## Amino acid ABC transporter, periplasmic amino acid-binding protein (VC_1362), Vibrio cholerae

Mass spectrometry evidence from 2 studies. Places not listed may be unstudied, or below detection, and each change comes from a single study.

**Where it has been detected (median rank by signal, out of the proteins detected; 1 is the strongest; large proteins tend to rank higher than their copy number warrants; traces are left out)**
• cultured cells — rank 160 of 2200 (1 study)

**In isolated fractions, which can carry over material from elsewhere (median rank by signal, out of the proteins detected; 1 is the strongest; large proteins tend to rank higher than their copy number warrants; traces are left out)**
• cultured cells, membranes — rank 330 of 1700 (1 study)

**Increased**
• rpoN knockout vs wild type [Vibrio cholerae cells]: 4.6x (n=4)
• luxO knockout vs wild type [Vibrio cholerae cells]: 3.9x (n=4)
• hapR complemented vs parent strain [Vibrio cholerae N16961 cells]: 2.6x (n=4)

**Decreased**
• luxO and hapR double knockout vs luxO knockout [Vibrio cholerae cells]: 6x (n=4)